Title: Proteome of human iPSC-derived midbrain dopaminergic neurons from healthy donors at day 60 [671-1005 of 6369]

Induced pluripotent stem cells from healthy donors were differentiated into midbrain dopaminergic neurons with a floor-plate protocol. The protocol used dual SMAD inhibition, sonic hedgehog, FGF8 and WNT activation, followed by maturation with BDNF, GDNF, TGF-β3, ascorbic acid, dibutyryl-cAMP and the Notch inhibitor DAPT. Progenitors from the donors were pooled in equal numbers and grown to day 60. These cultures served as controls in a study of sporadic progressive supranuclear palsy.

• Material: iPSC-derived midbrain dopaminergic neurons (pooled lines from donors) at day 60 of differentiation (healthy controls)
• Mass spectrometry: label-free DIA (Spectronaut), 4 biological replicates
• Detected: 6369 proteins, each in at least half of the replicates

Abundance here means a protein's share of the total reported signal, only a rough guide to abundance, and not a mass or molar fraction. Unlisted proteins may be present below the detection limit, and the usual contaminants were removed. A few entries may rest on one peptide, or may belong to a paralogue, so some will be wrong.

RPL7 (Large ribosomal subunit protein uL30): 0.031%; ARL3 (ADP-ribosylation factor-like protein 3): 0.031%; VAPA (Vesicle-associated membrane protein-associated protein A): 0.031%; PDCD5 (Programmed cell death protein 5): 0.031%; MMP2 (72 kDa type IV collagenase): 0.031%; ACAN (Aggrecan core protein): 0.03%; XPNPEP1 (Xaa-Pro aminopeptidase 1): 0.03%; PSMC1 (26S proteasome regulatory subunit 4): 0.03%; UBE2N (Ubiquitin-conjugating enzyme E2 N): 0.03%; USP5 (Ubiquitin carboxyl-terminal hydrolase 5): 0.03%; U2AF2 (Splicing factor U2AF 65 kDa subunit): 0.03%; ASAH1 (Acid ceramidase): 0.03%; ACTN1 (Alpha-actinin-1): 0.03%; HNRNPA0 (Heterogeneous nuclear ribonucleoprotein A0): 0.03%; EIF4E (Eukaryotic translation initiation factor 4E): 0.03%; COX5A (Cytochrome c oxidase subunit 5A, mitochondrial): 0.03%; TMPO (Lamina-associated polypeptide 2, isoform alpha): 0.03%; ILF3 (Interleukin enhancer-binding factor 3): 0.03%; PRRT2 (Proline-rich transmembrane protein 2): 0.03%; SCG3 (Secretogranin-3): 0.03%; PLXNA4 (Plexin-A4): 0.03%; PLOD1 (Procollagen-lysine,2-oxoglutarate 5-dioxygenase 1): 0.03%; SEPTIN3 (Neuronal-specific septin-3): 0.03%; EFTUD2 (116 kDa U5 small nuclear ribonucleoprotein component): 0.03%.
PLEC (Plectin): 0.03%; HSD17B10 (3-hydroxyacyl-CoA dehydrogenase type-2): 0.03%; COPB1 (Coatomer subunit beta): 0.03%; HDLBP (Vigilin): 0.03%; GNAQ (Guanine nucleotide-binding protein G(q) subunit alpha): 0.03%; ACSF2 (Medium-chain acyl-CoA ligase ACSF2, mitochondrial): 0.03%; VTA1 (Vacuolar protein sorting-associated protein VTA1 homolog): 0.03%; FKBP3 (Peptidyl-prolyl cis-trans isomerase FKBP3): 0.03%; PSMC5 (26S proteasome regulatory subunit 8): 0.03%; RTCB (RNA-splicing ligase RtcB homolog): 0.029%; RAB3A (Ras-related protein Rab-3A): 0.029%; MRPS31 (Small ribosomal subunit protein mS31): 0.029%; NUCB1 (Nucleobindin-1): 0.029%; CYC1 (Cytochrome c1, heme protein, mitochondrial): 0.029%; NACA (Nascent polypeptide-associated complex subunit alpha, muscle-specific form): 0.029%; PRKAR2A (cAMP-dependent protein kinase type II-alpha regulatory subunit): 0.029%; ATOX1 (Copper transport protein ATOX1): 0.029%; RAB32 (Ras-related protein Rab-32): 0.029%; GNG12 (Guanine nucleotide-binding protein G(I)/G(S)/G(O) subunit gamma-12): 0.029%; PPA2 (Inorganic pyrophosphatase 2, mitochondrial): 0.029%; CTTN (Src substrate cortactin): 0.029%; SCAMP1 (Secretory carrier-associated membrane protein 1): 0.029%; PA2G4 (Proliferation-associated protein 2G4): 0.029%; STX1B (Syntaxin-1B): 0.029%.
PCMT1 (Protein-L-isoaspartate(D-aspartate) O-methyltransferase): 0.029%; DYNLL2 (Dynein light chain 2, cytoplasmic): 0.029%; TMED2 (Transmembrane emp24 domain-containing protein 2): 0.029%; NUDT3 (Diphosphoinositol polyphosphate phosphohydrolase 1): 0.029%; PSMD4 (26S proteasome non-ATPase regulatory subunit 4): 0.029%; DDX17 (Probable ATP-dependent RNA helicase DDX17): 0.029%; RUVBL2 (RuvB-like 2): 0.029%; SHTN1 (Shootin-1): 0.029%; CTNNA2 (Catenin alpha-2): 0.029%; VAC14 (Protein VAC14 homolog): 0.029%; CAST (Calpastatin): 0.029%; PITPNA (Phosphatidylinositol transfer protein alpha isoform): 0.029%; SAR1A (Small COPII coat GTPase SAR1A): 0.028%; ARPC5 (Actin-related protein 2/3 complex subunit 5): 0.028%; GNPDA2 (Glucosamine-6-phosphate deaminase 2): 0.028%; RPS20 (Small ribosomal subunit protein uS10): 0.028%; CD47 (Leukocyte surface antigen CD47): 0.028%; VPS26A (Vacuolar protein sorting-associated protein 26A): 0.028%; UBQLN2 (Ubiquilin-2): 0.028%; PPA1 (Inorganic pyrophosphatase): 0.028%; GATD3 (Glutamine amidotransferase-like class 1 domain-containing protein 3, mitochondrial): 0.028%; TARDBP (TAR DNA-binding protein 43): 0.028%; MAP1LC3B2/MAP1LC3B (Microtubule-associated protein 1 light chain 3 beta 2): 0.028%; HSDL1 (Inactive hydroxysteroid dehydrogenase-like protein 1): 0.028%.
YARS1 (Tyrosine--tRNA ligase, cytoplasmic): 0.028%; AHSA1 (Activator of 90 kDa heat shock protein ATPase homolog 1): 0.028%; PDAP1 (28 kDa heat- and acid-stable phosphoprotein): 0.028%; RPL35A (Large ribosomal subunit protein eL33): 0.028%; PFDN1 (Prefoldin subunit 1): 0.028%; CTSA (Lysosomal protective protein): 0.028%; CORO1C (Coronin-1C): 0.028%; EIF6 (Eukaryotic translation initiation factor 6): 0.028%; PSMC2 (26S proteasome regulatory subunit 7): 0.028%; STRAP (Serine-threonine kinase receptor-associated protein): 0.028%; ADD2 (Beta-adducin): 0.028%; NARS1 (Asparagine--tRNA ligase, cytoplasmic): 0.028%; IGFBP5 (Insulin-like growth factor-binding protein 5): 0.028%; KIF5C (Kinesin heavy chain isoform 5C): 0.028%; GLG1 (Golgi apparatus protein 1): 0.028%; PRMT1 (Protein arginine N-methyltransferase 1): 0.028%; RPL15 (Large ribosomal subunit protein eL15): 0.027%; ATP6V1H (V-type proton ATPase subunit H): 0.027%; DPYSL4 (Dihydropyrimidinase-related protein 4): 0.027%; ATP5MK (ATP synthase F(0) complex subunit k, mitochondrial): 0.027%; PSME2 (Proteasome activator complex subunit 2): 0.027%; ARL8A (ADP-ribosylation factor-like protein 8A): 0.027%; UQCRC2 (Cytochrome b-c1 complex subunit 2, mitochondrial): 0.027%; RPL7A (Large ribosomal subunit protein eL8): 0.027%.
SRSF1 (Serine/arginine-rich splicing factor 1): 0.027%; ACP2 (Lysosomal acid phosphatase): 0.027%; ADD3 (Gamma-adducin): 0.027%; SEPTIN9 (Septin-9): 0.027%; RRBP1 (Ribosome-binding protein 1): 0.027%; RUVBL1 (RuvB-like 1): 0.027%; GNAS (Guanine nucleotide-binding protein G(s) subunit alpha isoforms XLas): 0.027%; CYRIB (CYFIP-related Rac1 interactor B): 0.027%; FSD1 (Fibronectin type III and SPRY domain-containing protein 1): 0.027%; PSMD12 (26S proteasome non-ATPase regulatory subunit 12): 0.027%; NNT (NAD(P) transhydrogenase, mitochondrial): 0.027%; EIF3J (Eukaryotic translation initiation factor 3 subunit J): 0.027%; BLVRB (Flavin reductase (NADPH)): 0.027%; CMPK1 (UMP-CMP kinase): 0.027%; P4HA2 (Prolyl 4-hydroxylase subunit alpha-2): 0.027%; RPL34 (Large ribosomal subunit protein eL34): 0.027%; SEC24D (Protein transport protein Sec24D): 0.027%; AIFM1 (Apoptosis-inducing factor 1, mitochondrial): 0.027%; FTL (Ferritin light chain): 0.027%; GLB1 (Beta-galactosidase): 0.027%; MGP (Matrix Gla protein): 0.027%; VPS29 (Vacuolar protein sorting-associated protein 29): 0.027%; SRSF7 (Serine/arginine-rich splicing factor 7): 0.027%; SNX6 (Sorting nexin-6): 0.027%.
DCTN3 (Dynactin subunit 3): 0.027%; ESD (S-formylglutathione hydrolase): 0.027%; ABHD10 (Palmitoyl-protein thioesterase ABHD10, mitochondrial): 0.027%; HNRNPUL2 (Heterogeneous nuclear ribonucleoprotein U-like protein 2): 0.026%; ECI1 (Enoyl-CoA delta isomerase 1, mitochondrial): 0.026%; AP2A1 (AP-2 complex subunit alpha-1): 0.026%; HADHA (Trifunctional enzyme subunit alpha, mitochondrial): 0.026%; RPS8 (Small ribosomal subunit protein eS8): 0.026%; ACP1 (Low molecular weight phosphotyrosine protein phosphatase): 0.026%; TM9SF2 (Transmembrane 9 superfamily member 2): 0.026%; MAP1LC3A (Microtubule-associated protein 1 light chain 3 alpha): 0.026%; HACD3 (Very-long-chain (3R)-3-hydroxyacyl-CoA dehydratase 3): 0.026%; SEC61B (Protein transport protein Sec61 subunit beta): 0.026%; COPS3 (COP9 signalosome complex subunit 3): 0.026%; IPO5 (Importin-5): 0.026%; SLC25A11 (Mitochondrial 2-oxoglutarate/malate carrier protein): 0.026%; RPL27A (Large ribosomal subunit protein uL15): 0.026%; RTRAF (RNA transcription, translation and transport factor protein): 0.026%; LETM1 (Mitochondrial proton/calcium exchanger protein): 0.026%; RCN2 (Reticulocalbin-2): 0.026%; NENF (Neudesin): 0.026%; RARS1 (Arginine--tRNA ligase, cytoplasmic): 0.026%; PRPS1 (Ribose-phosphate pyrophosphokinase 1): 0.026%; SPCS3 (Signal peptidase complex subunit 3): 0.026%.
BLTP3A (Bridge-like lipid transfer protein family member 3A): 0.026%; CYB5R1 (NADH-cytochrome b5 reductase 1): 0.026%; MVD (Diphosphomevalonate decarboxylase): 0.026%; PFKL (ATP-dependent 6-phosphofructokinase, liver type): 0.026%; PSMB3 (Proteasome subunit beta type-3): 0.025%; TAC1 (Protachykinin-1): 0.025%; HNRNPL (Heterogeneous nuclear ribonucleoprotein L): 0.025%; RDH11 (Retinol dehydrogenase 11): 0.025%; NLRP13 (NACHT, LRR and PYD domains-containing protein 13): 0.025%; NCKAP1 (Nck-associated protein 1): 0.025%; LRPPRC (Leucine-rich PPR motif-containing protein, mitochondrial): 0.025%; RPL27 (Large ribosomal subunit protein eL27): 0.025%; PHPT1 (14 kDa phosphohistidine phosphatase): 0.025%; COL12A1 (Collagen alpha-1(XII) chain): 0.025%; PLBD1 (Phospholipase B-like 1): 0.025%; KRT7 (Keratin, type II cytoskeletal 7): 0.025%; STT3A (Dolichyl-diphosphooligosaccharide--protein glycosyltransferase subunit STT3A): 0.025%; AP2S1 (AP-2 complex subunit sigma): 0.025%; YKT6 (Synaptobrevin homolog YKT6): 0.025%; PSMB4 (Proteasome subunit beta type-4): 0.025%; SEPTIN6 (Septin-6): 0.025%; CARS1 (Cysteine--tRNA ligase, cytoplasmic): 0.025%; TRAP1 (Heat shock protein 75 kDa, mitochondrial): 0.025%; FBLN1 (Fibulin-1): 0.025%.
GLS (Glutaminase kidney isoform, mitochondrial): 0.025%; TXNDC12 (Thioredoxin domain-containing protein 12): 0.025%; EEF1E1 (Eukaryotic translation elongation factor 1 epsilon-1): 0.025%; EIF2S1 (Eukaryotic translation initiation factor 2 subunit 1): 0.025%; AK2 (Adenylate kinase 2, mitochondrial): 0.025%; SHMT2 (Serine hydroxymethyltransferase, mitochondrial): 0.025%; SEC22B (Vesicle-trafficking protein SEC22b): 0.025%; ALDH7A1 (Alpha-aminoadipic semialdehyde dehydrogenase): 0.024%; ACTA1 (Actin, alpha skeletal muscle): 0.024%; PPP3CA (Protein phosphatase 3 catalytic subunit alpha): 0.024%; DLAT (Dihydrolipoyllysine-residue acetyltransferase component of pyruvate dehydrogenase complex, mitochondrial): 0.024%; CNPY2 (Protein canopy homolog 2): 0.024%; DARS1 (Aspartate--tRNA ligase, cytoplasmic): 0.024%; MAPRE2 (Microtubule-associated protein RP/EB family member 2): 0.024%; CADM1 (Cell adhesion molecule 1): 0.024%; UGP2 (UTP--glucose-1-phosphate uridylyltransferase): 0.024%; NDUFA9 (NADH dehydrogenase [ubiquinone] 1 alpha subcomplex subunit 9, mitochondrial): 0.024%; PSMD11 (26S proteasome non-ATPase regulatory subunit 11): 0.024%; ATCAY (Caytaxin): 0.024%; PSMB2 (Proteasome subunit beta type-2): 0.024%; GNAI3 (Guanine nucleotide-binding protein G(i) subunit alpha-3): 0.024%; SEC23A (Protein transport protein Sec23A): 0.024%; VBP1 (Prefoldin subunit 3): 0.024%; DNAJA1 (DnaJ homolog subfamily A member 1): 0.024%.
ALDH1L2 (Mitochondrial 10-formyltetrahydrofolate dehydrogenase): 0.024%; MEST (Mesoderm-specific transcript homolog protein): 0.024%; UBE2L3 (Ubiquitin-conjugating enzyme E2 L3): 0.024%; GFAP (Glial fibrillary acidic protein): 0.024%; CUL3 (Cullin-3): 0.024%; SNRPD2 (Small nuclear ribonucleoprotein Sm D2): 0.024%; TPH1 (Tryptophan 5-hydroxylase 1): 0.024%; FARSB (Phenylalanine--tRNA ligase beta subunit): 0.024%; RHOC (Rho-related GTP-binding protein RhoC): 0.024%; DHX9 (ATP-dependent RNA helicase A): 0.024%; PSMD8 (26S proteasome non-ATPase regulatory subunit 8): 0.024%; HIGD1A (HIG1 domain family member 1A, mitochondrial): 0.024%; LXN (Latexin): 0.024%; PRPF19 (Pre-mRNA-processing factor 19): 0.024%; KRAS (GTPase KRas): 0.024%; GPNMB (Transmembrane glycoprotein NMB): 0.024%; AK3 (GTP:AMP phosphotransferase AK3, mitochondrial): 0.023%; GMFB (Glia maturation factor beta): 0.023%; BAX (Apoptosis regulator BAX): 0.023%; EPHX1 (Epoxide hydrolase 1): 0.023%; NIPSNAP2 (Protein NipSnap homolog 2): 0.023%; TLN1 (Talin-1): 0.023%; LSM3 (U6 snRNA-associated Sm-like protein LSm3): 0.023%; SUMF2 (Inactive C-alpha-formylglycine-generating enzyme 2): 0.023%.
GPX1 (Glutathione peroxidase 1): 0.023%; ACYP1 (Acylphosphatase-1): 0.023%; CRABP2 (Cellular retinoic acid-binding protein 2): 0.023%; MYO5A (Unconventional myosin-Va): 0.023%; CAPN2 (Calpain-2 catalytic subunit): 0.023%; PSMD1 (26S proteasome non-ATPase regulatory subunit 1): 0.023%; DDB1 (DNA damage-binding protein 1): 0.023%; PSMD3 (26S proteasome non-ATPase regulatory subunit 3): 0.023%; APEH (Acylamino-acid-releasing enzyme): 0.023%; GNPDA1 (Glucosamine-6-phosphate deaminase 1): 0.023%; RAP1GDS1 (Rap1 GTPase-GDP dissociation stimulator 1): 0.023%; NDRG4 (Protein NDRG4): 0.023%; COL11A1 (Collagen alpha-1(XI) chain): 0.023%; PRKAR1B (cAMP-dependent protein kinase type I-beta regulatory subunit): 0.023%; DNAH8 (Dynein axonemal heavy chain 8): 0.023%; SNX3 (Sorting nexin-3): 0.023%; GDAP1 (Ganglioside-induced differentiation-associated protein 1): 0.023%; AP2A2 (AP-2 complex subunit alpha-2): 0.023%; FTH1 (Ferritin heavy chain): 0.023%; FBN1 (Fibrillin-1): 0.023%; RPL6 (Large ribosomal subunit protein eL6): 0.023%; ERGIC1 (Endoplasmic reticulum-Golgi intermediate compartment protein 1): 0.023%; ATL1 (Atlastin-1): 0.023%; CRTAP (Cartilage-associated protein): 0.023%.
SLC25A1 (Tricarboxylate transport protein, mitochondrial): 0.023%; HNRNPH2 (Heterogeneous nuclear ribonucleoprotein H2): 0.023%; RPL21 (Large ribosomal subunit protein eL21): 0.023%; CSE1L (Exportin-2): 0.023%; COPG1 (Coatomer subunit gamma-1): 0.023%; SEC61G (Protein transport protein Sec61 subunit gamma): 0.023%; ELAVL1 (ELAV-like protein 1): 0.022%; ALDH5A1 (Succinate-semialdehyde dehydrogenase, mitochondrial): 0.022%; PAICS (Bifunctional phosphoribosylaminoimidazole carboxylase/phosphoribosylaminoimidazole succinocarboxamide synthetase): 0.022%; ATP6V1G1 (V-type proton ATPase subunit G 1): 0.022%; LAP3 (Cytosol aminopeptidase): 0.022%; TNPO1 (Transportin-1): 0.022%; DDX1 (ATP-dependent RNA helicase DDX1): 0.022%; OGDH (2-oxoglutarate dehydrogenase complex component E1): 0.022%; OGA (Protein O-GlcNAcase): 0.022%; KPNB1 (Importin subunit beta-1): 0.022%; RAC1 (Ras-related C3 botulinum toxin substrate 1): 0.022%; COPS4 (COP9 signalosome complex subunit 4): 0.022%; RPL14 (Large ribosomal subunit protein eL14): 0.022%; HM13 (Signal peptide peptidase): 0.022%; GSTM2 (Glutathione S-transferase Mu 2): 0.022%; TXNRD1 (Thioredoxin reductase 1, cytoplasmic): 0.022%; CCAR2 (Cell cycle and apoptosis regulator protein 2): 0.022%; UGGT1 (UDP-glucose:glycoprotein glucosyltransferase 1): 0.022%.
TTYH3 (Protein tweety homolog 3): 0.022%; UBE2V1 (Ubiquitin-conjugating enzyme E2 variant 1): 0.022%; CDV3 (Protein CDV3 homolog): 0.022%; PGRMC2 (Membrane-associated progesterone receptor component 2): 0.022%; APP (Amyloid-beta precursor protein): 0.022%; DHX30 (ATP-dependent RNA helicase DHX30): 0.022%; FUS (RNA-binding protein FUS): 0.022%; S100A10 (Protein S100-A10): 0.022%; PSMC4 (26S proteasome regulatory subunit 6B): 0.022%; ACO1 (Cytoplasmic aconitate hydratase): 0.022%; TMED4 (Transmembrane emp24 domain-containing protein 4): 0.022%; FAHD1 (Oxaloacetate tautomerase FAHD1, mitochondrial): 0.022%; SLC25A24 (Mitochondrial adenyl nucleotide antiporter SLC25A24): 0.022%; PSMD13 (26S proteasome non-ATPase regulatory subunit 13): 0.021%; AGK (Acylglycerol kinase, mitochondrial): 0.021%; BZW1 (eIF5-mimic protein 2): 0.021%; CKAP5 (Cytoskeleton-associated protein 5): 0.021%; DPP7 (Dipeptidyl peptidase 2): 0.021%; GPS1 (COP9 signalosome complex subunit 1): 0.021%; CNN2 (Calponin-2): 0.021%; EWSR1 (RNA-binding protein EWS): 0.021%; SH3GL1 (Endophilin-A2): 0.021%; PPIL1 (Peptidyl-prolyl cis-trans isomerase-like 1): 0.021%; KARS1 (Lysine--tRNA ligase): 0.021%.
GRB2 (Growth factor receptor-bound protein 2): 0.021%; PCSK1N (ProSAAS): 0.021%; DDX39B (Spliceosome RNA helicase DDX39B): 0.021%; CAPN1 (Calpain-1 catalytic subunit): 0.021%; DHCR7 (7-dehydrocholesterol reductase): 0.021%; OSTC (Oligosaccharyltransferase complex subunit OSTC): 0.021%; ACOT12 (Acetyl-coenzyme A thioesterase): 0.021%; RBX1 (E3 ubiquitin-protein ligase RBX1): 0.021%; DNAJA2 (DnaJ homolog subfamily A member 2): 0.021%; CBR1 (Carbonyl reductase [NADPH] 1): 0.021%; TMED7 (Transmembrane emp24 domain-containing protein 7): 0.021%; AASDHPPT (L-aminoadipate-semialdehyde dehydrogenase-phosphopantetheinyl transferase): 0.021%; ARPP19 (cAMP-regulated phosphoprotein 19): 0.021%; KRT19 (Keratin, type I cytoskeletal 19): 0.021%; RPL18A (Large ribosomal subunit protein eL20): 0.021%; DYNLRB1 (Dynein light chain roadblock-type 1): 0.021%; DPP3 (Dipeptidyl peptidase 3): 0.021%; RHEB (GTP-binding protein Rheb): 0.021%; PYGB (Glycogen phosphorylase, brain form): 0.021%; SCCPDH (Saccharopine dehydrogenase-like oxidoreductase): 0.021%; JUP (Junction plakoglobin): 0.021%; IARS1 (Isoleucine--tRNA ligase, cytoplasmic): 0.021%; EIF3B (Eukaryotic translation initiation factor 3 subunit B): 0.021%; CORO1B (Coronin-1B): 0.021%.
AP1M1 (AP-1 complex subunit mu-1): 0.021%; FIS1 (Mitochondrial fission 1 protein): 0.021%; PGM3 (Phosphoacetylglucosamine mutase): 0.021%; GPX7 (Glutathione peroxidase 7): 0.021%; DHRS7 (Dehydrogenase/reductase SDR family member 7): 0.021%; HMGB3 (High mobility group protein B3): 0.021%; SDHB (Succinate dehydrogenase [ubiquinone] iron-sulfur subunit, mitochondrial): 0.021%; PSMD7 (26S proteasome non-ATPase regulatory subunit 7): 0.02%; HARS1 (Histidine--tRNA ligase, cytoplasmic): 0.02%; RAB1B (Ras-related protein Rab-1B): 0.02%; CRYZ (Quinone oxidoreductase): 0.02%; PTPA (Serine/threonine-protein phosphatase 2A activator): 0.02%; CD63 (CD63 antigen): 0.02%; FDX1 (Adrenodoxin, mitochondrial): 0.02%; NAMPT (Nicotinamide phosphoribosyltransferase): 0.02%; PPP4C (Serine/threonine-protein phosphatase 4 catalytic subunit): 0.02%; EML1 (Echinoderm microtubule-associated protein-like 1): 0.02%; CRABP1 (Cellular retinoic acid-binding protein 1): 0.02%; CRKL (Crk-like protein): 0.02%; NDUFA5 (NADH dehydrogenase [ubiquinone] 1 alpha subcomplex subunit 5): 0.02%; MAN2B1 (Lysosomal alpha-mannosidase): 0.02%; RPL17 (Large ribosomal subunit protein uL22): 0.02%; HMOX2 (Heme oxygenase 2): 0.02%.